Title: Protein differences between human pancreatic acinar cell carcinoma and normal pancreas in FFPE tissue (1 to 239 of 956)

Formalin-fixed, paraffin-embedded tumour tissue from pancreatic acinar cell carcinoma was compared with normal pancreas. This rare carcinoma is made of cells that resemble acinar cells and often still produce some digestive enzymes. Normal pancreas, by contrast, is mostly acinar tissue that is very rich in these enzymes.

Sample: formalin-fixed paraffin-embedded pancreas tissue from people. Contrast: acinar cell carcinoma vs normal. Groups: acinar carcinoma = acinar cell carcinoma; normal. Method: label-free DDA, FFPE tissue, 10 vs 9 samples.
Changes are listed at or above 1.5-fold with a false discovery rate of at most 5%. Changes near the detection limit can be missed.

Of 2925 proteins tested, 473 were higher and 483 lower in “acinar carcinoma” than in “normal”.

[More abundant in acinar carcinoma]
ITPR2 (Inositol 1,4,5-trisphosphate-gated calcium channel ITPR2) [50×, q=6e-07]
LGALS3BP (Galectin-3-binding protein) [30×, q=2e-05]
GGH (Gamma-glutamyl hydrolase) [29×, q=2e-07]
THBS1 (Thrombospondin-1) [19×, q=3e-06]
FBLN2 (Fibulin-2) [17×, q=7e-05]
COL12A1 (Collagen alpha-1(XII) chain) [13×, q=0.0002]
PALLD (Palladin) [12×, q=0.005]
POSTN (Periostin) [11×, q=0.008]
ACY1 (Aminoacylase-1) [9.2×, q=0.002]
NAGLU (Alpha-N-acetylglucosaminidase) [9.1×, q=0.001]
AEBP1 (Adipocyte enhancer-binding protein 1) [9×, q=0.02]
DNM1L (Dynamin-1-like protein) [9×, q=2e-06]
MCM3 (DNA replication licensing factor MCM3) [8.1×, q=0.001]
STAT1 (Signal transducer and activator of transcription 1-alpha/beta) [7.7×, q=4e-05]
IGF2R (Cation-independent mannose-6-phosphate receptor) [7.5×, q=0.001]
VCAN (Versican core protein) [7.4×, q=0.01]
QSOX1 (Sulfhydryl oxidase 1) [6.8×, q=8e-05]
FBLN1 (Fibulin-1) [6.6×, q=0.0002]
PBXIP1 (Pre-B-cell leukemia transcription factor-interacting protein 1) [6.4×, q=0.003]
FBLN5 (Fibulin-5) [6×, q=0.01]
APOE (Apolipoprotein E) [6×, q=0.0001]
UCHL1 (Ubiquitin carboxyl-terminal hydrolase isozyme L1) [6×, q=0.001]
MOV10 (Helicase MOV-10) [5.9×, q=2e-06]
LTBP2 (Latent-transforming growth factor beta-binding protein 2) [5.8×, q=0.01]
DSP (Desmoplakin) [5.8×, q=7e-06]
ENO2 (Gamma-enolase) [5.3×, q=0.01]
MCM7 (DNA replication licensing factor MCM7) [5.2×, q=0.002]
NCBP1 (Nuclear cap-binding protein subunit 1) [5.2×, q=2e-06]
GUSB (Beta-glucuronidase) [5.1×, q=0.0002]
C4BPA (C4b-binding protein alpha chain) [5.1×, q=0.0003]
FKBP10 (Peptidyl-prolyl cis-trans isomerase FKBP10) [5.1×, q=0.0008]
CTSZ (Cathepsin Z) [5×, q=6e-06]
DIABLO (Diablo IAP-binding mitochondrial protein) [5×, q=6e-05]
ITGAV (Integrin alpha-V) [4.9×, q=0.005]
NPC2 (NPC intracellular cholesterol transporter 2) [4.7×, q=0.007]
FUBP3 (Far upstream element-binding protein 3) [4.7×, q=3e-06]
IFI30 (Gamma-interferon-inducible lysosomal thiol reductase) [4.6×, q=0.01]
MYH10 (Myosin-10) [4.6×, q=0.02]
ITIH1 (Inter-alpha-trypsin inhibitor heavy chain H1) [4.4×, q=0.003]
NQO1 (NAD(P)H dehydrogenase [quinone] 1) [4.3×, q=0.03]
B2M (Beta-2-microglobulin) [4.2×, q=0.0001]
SRSF3 (Serine/arginine-rich splicing factor 3) [4.2×, q=0.0002]
COLGALT1 (Procollagen galactosyltransferase 1) [4.2×, q=0.004]
NES (Nestin) [4.2×, q=0.007]
PTPN6 (Tyrosine-protein phosphatase non-receptor type 6) [4.2×, q=0.0002]
B3KN06 (Coronin) [4.1×, q=0.001]
SMARCA5 (SWI/SNF-related matrix-associated actin-dependent regulator of chromatin subfamily A member 5) [4×, q=8e-05]
FTL (Ferritin light chain) [4×, q=0.005]
ADSS2 (Adenylosuccinate synthetase isozyme 2) [4×, q=0.0001]
ASPH (Aspartyl/asparaginyl beta-hydroxylase) [3.9×, q=7e-05]
FN1 (Fibronectin) [3.9×, q=0.0003]
F2 (Prothrombin) [3.8×, q=0.001]
CKB (Creatine kinase B-type) [3.8×, q=0.0002]
TNC [3.7×, q=0.05]
DDX42 (ATP-dependent RNA helicase DDX42) [3.7×, q=3e-05]
NUCB1 (Nucleobindin-1) [3.7×, q=0.0003]
CPVL (Probable serine carboxypeptidase CPVL) [3.7×, q=0.04]
VASP (Vasodilator-stimulated phosphoprotein) [3.7×, q=0.0003]
NSUN2 (RNA cytosine C(5)-methyltransferase NSUN2) [3.6×, q=4e-06]
TYMP (Thymidine phosphorylase) [3.6×, q=0.006]
G6PD (Glucose-6-phosphate 1-dehydrogenase) [3.5×, q=2e-07]
POLR2A (DNA-directed RNA polymerase II subunit RPB1) [3.5×, q=0.0001]
C1QB (Complement C1q subcomponent subunit B) [3.5×, q=0.02]
PSMB9 (Proteasome subunit beta type-9) [3.5×, q=0.001]
DBN1 (Drebrin) [3.5×, q=0.0005]
CTSC (Dipeptidyl peptidase 1) [3.4×, q=0.001]
PFKP (ATP-dependent 6-phosphofructokinase, platelet type) [3.4×, q=0.003]
VIL1 (Villin-1) [3.4×, q=0.001]
ARPC5 (Actin-related protein 2/3 complex subunit 5) [3.4×, q=0.001]
PRCP (Lysosomal Pro-X carboxypeptidase) [3.4×, q=0.003]
SNRPD3 (Small nuclear ribonucleoprotein Sm D3) [3.4×, q=3e-09]
HLA-A (HLA class I histocompatibility antigen, A alpha chain) [3.3×, q=0.01]
SART3 (Spliceosome associated factor 3, U4/U6 recycling protein) [3.3×, q=6e-07]
SUSD2 (Sushi domain-containing protein 2) [3.3×, q=0.002]
HRG (Histidine-rich glycoprotein) [3.2×, q=0.003]
MYEF2 (Myelin expression factor 2) [3.2×, q=0.01]
JCHAIN (Immunoglobulin J chain) [3.2×, q=0.004]
MYL9 (Myosin regulatory light polypeptide 9) [3.2×, q=0.005]
CALD1 (Caldesmon) [3.2×, q=0.0007]
PRELP (Prolargin) [3.2×, q=0.0005]
IGHG4 (Immunoglobulin heavy constant gamma 4) [3.2×, q=0.01]
ELAVL1 (ELAV-like protein 1) [3.2×, q=9e-08]
SERPINF1 (Pigment epithelium-derived factor) [3.1×, q=0.04]
CHD4 (Chromodomain-helicase-DNA-binding protein 4) [3.1×, q=2e-05]
UGDH (UDP-glucose 6-dehydrogenase) [3.1×, q=4e-06]
XPO5 (Exportin-5) [3.1×, q=0.002]
PSPC1 (Paraspeckle component 1) [3.1×, q=5e-06]
CKMT1A (Creatine kinase U-type, mitochondrial) [3.1×, q=0.006]
ATP2B1 (Plasma membrane calcium-transporting ATPase 1) [3×, q=0.0003]
COL1A1 [3×, q=0.003]
FSCN1 (Fascin) [3×, q=0.01]
HSPH1 (Heat shock protein 105 kDa) [3×, q=0.0003]
PFKM (ATP-dependent 6-phosphofructokinase, muscle type) [3×, q=7e-05]
VTN (Vitronectin) [2.9×, q=0.002]
SERPINH1 (Serpin H1) [2.9×, q=0.01]
RNF213 (E3 ubiquitin-protein ligase RNF213) [2.9×, q=0.008]
SNW1 (SNW domain-containing protein 1) [2.9×, q=3e-05]
NDUFB5 (NADH dehydrogenase [ubiquinone] 1 beta subcomplex subunit 5, mitochondrial) [2.9×, q=0.02]
HEXA (Beta-hexosaminidase) [2.9×, q=0.0004]
XRN2 (5'-3' exoribonuclease 2) [2.9×, q=2e-05]
SNRPF (Small nuclear ribonucleoprotein F) [2.9×, q=0.0001]
CTSB (Cathepsin B) [2.9×, q=3e-06]
RBM39 (RNA-binding protein 39) [2.9×, q=5e-06]
SNRPE (Small nuclear ribonucleoprotein E) [2.8×, q=4e-06]
PRPF6 (Pre-mRNA-processing factor 6) [2.8×, q=2e-05]
SGPL1 (Sphingosine-1-phosphate lyase 1) [2.8×, q=0.007]
CKAP5 (Cytoskeleton-associated protein 5) [2.8×, q=0.004]
AKAP12 (A-kinase anchor protein 12) [2.8×, q=0.006]
HLA-C (HLA class I histocompatibility antigen, C alpha chain) [2.8×, q=0.002]
CBX3 (Chromobox protein homolog 3) [2.8×, q=2e-06]
ZYX (Zyxin) [2.8×, q=0.002]
ARPC1B (Actin-related protein 2/3 complex subunit 1B) [2.8×, q=0.02]
LMO7 (LIM domain only protein 7) [2.8×, q=0.03]
FUCA1 (Tissue alpha-L-fucosidase) [2.7×, q=0.0002]

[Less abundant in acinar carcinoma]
AMY2A (Pancreatic alpha-amylase) [3200×, q=5e-05]
CELA2A (Chymotrypsin-like elastase family member 2A) [620×, q=7e-06]
SARDH (Sarcosine dehydrogenase) [310×, q=2e-05]
CPB1 (Carboxypeptidase B) [240×, q=2e-05]
PNLIP (Pancreatic triacylglycerol lipase) [110×, q=0.0006]
ALDH1L2 (Mitochondrial 10-formyltetrahydrofolate dehydrogenase) [40×, q=4e-05]
CTH (Cystathionine gamma-lyase) [34×, q=3e-06]
AOX1 (Aldehyde oxidase) [33×, q=8e-05]
PDIA2 (Protein disulfide-isomerase A2) [30×, q=0.001]
ENPP1 (Ectonucleotide pyrophosphatase/phosphodiesterase family member 1) [28×, q=3e-07]
CTRC (Chymotrypsin-C) [27×, q=0.001]
SYCN (Syncollin) [25×, q=0.0003]
RNASE1 (Ribonuclease pancreatic) [20×, q=0.0003]
TMEM97 (Sigma intracellular receptor 2) [17×, q=4e-06]
GNMT (Glycine N-methyltransferase) [14×, q=0.0001]
ABAT (4-aminobutyrate aminotransferase, mitochondrial) [14×, q=0.001]
PLA2G1B (Phospholipase A2) [14×, q=3e-06]
KLK1 (Kallikrein-1) [13×, q=0.0002]
CELA3B (Chymotrypsin-like elastase family member 3B) [12×, q=0.0005]
HMGCS2 (Hydroxymethylglutaryl-CoA synthase, mitochondrial) [12×, q=0.03]
TMEM214 (TMEM214 protein) [10×, q=8e-06]
CRELD2 (Protein disulfide isomerase CRELD2) [9.3×, q=9e-08]
CELA3A (Chymotrypsin-like elastase family member 3A) [8.7×, q=0.004]
ANXA3 (Annexin A3) [8.5×, q=0.0002]
PBLD (Phenazine biosynthesis-like domain-containing protein) [8.5×, q=4e-07]
PNLIPRP1 (Inactive pancreatic lipase-related protein 1) [8.1×, q=0.001]
CELA2B (Chymotrypsin-like elastase family member 2B) [7.7×, q=0.001]
CTRL (Chymotrypsin-like protease CTRL-1) [7.7×, q=0.002]
AMY2B (Alpha-amylase 2B) [7.6×, q=0.0001]
IMPA2 (Inositol monophosphatase 2) [7.4×, q=0.0002]
PRSS3 (trypsin) [7.2×, q=3e-06]
ALDH1L1 (Cytosolic 10-formyltetrahydrofolate dehydrogenase) [7×, q=1e-06]
ASNS (Asparagine synthetase [glutamine-hydrolyzing]) [7×, q=3e-05]
SEC11C (Signal peptidase complex catalytic subunit SEC11C) [6.5×, q=3e-07]
SLC4A4 (Electrogenic sodium bicarbonate cotransporter 1) [6.4×, q=0.0004]
EPHX2 (Bifunctional epoxide hydrolase 2) [6.2×, q=0.002]
CES1 (Liver carboxylesterase 1) [6.2×, q=0.0005]
KCTD14 (BTB/POZ domain-containing protein KCTD14) [5.7×, q=0.0002]
YARS1 (Tyrosine--tRNA ligase, cytoplasmic) [5.7×, q=3e-09]
LMF2 (Lipase maturation factor 2) [5.7×, q=2e-06]
ERO1B (ERO1-like protein beta) [5.6×, q=8e-06]
ERP27 (Endoplasmic reticulum resident protein 27) [5.5×, q=3e-05]
CLPS (Colipase) [5.4×, q=6e-06]
IFITM3 (Interferon-induced transmembrane protein 3) [5.4×, q=5e-06]
GCAT (2-amino-3-ketobutyrate coenzyme A ligase, mitochondrial) [5.3×, q=0.01]
SLC39A7 (Zinc transporter SLC39A7) [5.2×, q=3e-06]
ALG5 (Dolichyl-phosphate beta-glucosyltransferase) [5.2×, q=9e-08]
CPA2 (Carboxypeptidase A2) [5.2×, q=0.0006]
GSTA2 (Glutathione S-transferase A2) [5.1×, q=0.008]
P4HB (Protein disulfide-isomerase) [5×, q=3e-09]
MUC1 (Mucin-1) [5×, q=0.001]
SERPINI2 (Serpin I2) [4.9×, q=0.002]
PSAT1 (Phosphoserine aminotransferase) [4.9×, q=2e-05]
CA2 (Carbonic anhydrase 2) [4.8×, q=5e-05]
CTRB2 (Chymotrypsinogen B2) [4.8×, q=0.001]
HOGA1 (4-hydroxy-2-oxoglutarate aldolase, mitochondrial) [4.5×, q=1e-05]
CPA1 (Carboxypeptidase A1) [4.4×, q=0.0002]
LGALS2 (Galectin-2) [4.3×, q=0.006]
SRPRA (Signal recognition particle receptor subunit alpha) [4.3×, q=2e-05]
ADH1B (All-trans-retinol dehydrogenase [NAD(+)] ADH1B) [4.2×, q=0.005]
TRAM1 (Translocating chain-associated membrane protein 1) [4.2×, q=4e-06]
TPST2 (Protein-tyrosine sulfotransferase 2) [4.2×, q=5e-05]
HDDC3 (Guanosine-3',5'-bis(diphosphate) 3'-pyrophosphohydrolase MESH1) [4.1×, q=1e-05]
Q86U75 [4×, q=4e-06]
ABRAXAS2 (BRISC complex subunit Abraxas 2) [3.9×, q=0.0009]
LRRC59 (Leucine-rich repeat-containing protein 59) [3.9×, q=1e-08]
B4DMI7 (Endosome/lysosome-associated apoptosis and autophagy regulator 1) [3.8×, q=0.0008]
LIG3 (DNA ligase 3) [3.8×, q=2e-07]
PRSS1 (Serine protease 1) [3.8×, q=1e-05]
SPCS3 (Signal peptidase complex subunit 3) [3.8×, q=1e-05]
ANXA4 (Annexin A4) [3.8×, q=0.0004]
DHTKD1 (2-oxoadipate dehydrogenase complex component E1) [3.7×, q=0.0002]
SMPDL3B (Acid sphingomyelinase-like phosphodiesterase 3b) [3.7×, q=0.0002]
CARS1 (Cysteine--tRNA ligase, cytoplasmic) [3.7×, q=6e-06]
XPNPEP1 (Xaa-Pro aminopeptidase 1) [3.6×, q=1e-06]
CHID1 (Chitinase domain-containing protein 1) [3.6×, q=3e-06]
NIBAN1 (Protein Niban 1) [3.6×, q=4e-05]
RPL22L1 (Ribosomal protein eL22-like) [3.6×, q=0.002]
DMD (Dystrophin) [3.5×, q=9e-06]
PABPC4 (Polyadenylate-binding protein 4) [3.5×, q=2e-07]
SYVN1 (E3 ubiquitin-protein ligase synoviolin) [3.5×, q=7e-05]
SORBS2 (Sorbin and SH3 domain-containing protein 2) [3.5×, q=2e-05]
MAT1A (S-adenosylmethionine synthase isoform type-1) [3.4×, q=0.0002]
DPM3 (Dolichol-phosphate mannosyltransferase subunit 3) [3.4×, q=2e-05]
GATM (Glycine amidinotransferase, mitochondrial) [3.4×, q=3e-05]
TMT1A (Thiol S-methyltransferase TMT1A) [3.4×, q=0.0009]
PDIA4 (Protein disulfide-isomerase A4) [3.3×, q=7e-07]
IQGAP2 (Ras GTPase-activating-like protein IQGAP2) [3.3×, q=0.0004]
NUCB2 (Nucleobindin-2) [3.3×, q=3e-05]
FKBP11 (Peptidyl-prolyl cis-trans isomerase FKBP11) [3.2×, q=1e-05]
HEL-S-113 (D-3-phosphoglycerate dehydrogenase) [3.2×, q=0.0005]
SLC25A20 (Mitochondrial carnitine/acylcarnitine carrier protein) [3.2×, q=0.01]
SPCS1 (Signal peptidase complex subunit 1) [3.2×, q=4e-06]
BCAT1 (Branched-chain-amino-acid aminotransferase, cytosolic) [3.1×, q=0.003]
PDIA6 (Protein disulfide-isomerase A6) [3.1×, q=2e-07]
ACO1 (Cytoplasmic aconitate hydratase) [3.1×, q=1e-07]
GGT1/GGT3P/GGT2P (Glutathione hydrolase 1 proenzyme) [3.1×, q=0.0005]
UFSP2 (Ufm1-specific protease 2) [3×, q=3e-06]
SSR3 (Translocon-associated protein subunit gamma) [3×, q=1e-08]
ND2 (NADH-ubiquinone oxidoreductase chain 2) [3×, q=3e-06]
ANPEP (Aminopeptidase N) [3×, q=0.05]
TECR (Very-long-chain enoyl-CoA reductase) [3×, q=3e-06]
UTRN (Utrophin) [3×, q=0.001]
ARFGAP3 (ADP ribosylation factor GTPase activating protein 3) [3×, q=1e-06]
PCK2 (Phosphoenolpyruvate carboxykinase [GTP], mitochondrial) [2.9×, q=0.0003]
SEL1L (Protein sel-1 homolog 1) [2.9×, q=0.0002]
SEC61A1 (Protein transport protein Sec61 subunit alpha isoform 1) [2.9×, q=5e-06]
TPSAB1/TPSB2 (Tryptase alpha/beta-1) [2.9×, q=0.03]
C11orf54 (Ester hydrolase C11orf54) [2.9×, q=0.008]
SPCS2 (Signal peptidase complex subunit 2) [2.9×, q=6e-07]
Q9NXW1 (Translationally-controlled tumor protein) [2.8×, q=2e-05]
RGN (Regucalcin) [2.8×, q=0.0004]
HDLBP (Vigilin) [2.8×, q=1e-07]
AHCYL1 (S-adenosylhomocysteine hydrolase-like protein 1) [2.8×, q=0.0002]
HSPA5 (Endoplasmic reticulum chaperone BiP) [2.8×, q=3e-07]

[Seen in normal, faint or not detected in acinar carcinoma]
CROCC (Rootletin) [9/9 replicates]
ACADL (Long-chain specific acyl-CoA dehydrogenase, mitochondrial) [9/9 replicates]
SLC43A1 (Large neutral amino acids transporter small subunit 3) [9/9 replicates]
DPAGT1 (UDP-N-acetylglucosamine--dolichyl-phosphate N-acetylglucosaminephosphotransferase) [9/9 replicates]
COX3 (Cytochrome c oxidase subunit 3) [9/9 replicates]
BHLHA15 (Class A basic helix-loop-helix protein 15) [9/9 replicates]
AQP1 (Aquaporin-1) [8/9 replicates]
JAGN1 (Protein jagunal homolog 1) [8/9 replicates]
DNAJB6 (DnaJ homolog subfamily B member 6) [8/9 replicates]
NUPR1 (Nuclear protein 1) [9/9 replicates]

Amylase, elastases, carboxypeptidase B, pancreatic lipase and acinar metabolic enzymes such as sarcosine dehydrogenase are much lower in the tumours. This reflects the replacement of normal parenchyma. The higher proteins include stromal matrix components (thrombospondin-1, fibulins, periostin, versican, collagen XII) and the replication licensing factors MCM3 and MCM7, while the acinar transcription factor BHLHA15 (MIST1) was not detected in the tumours.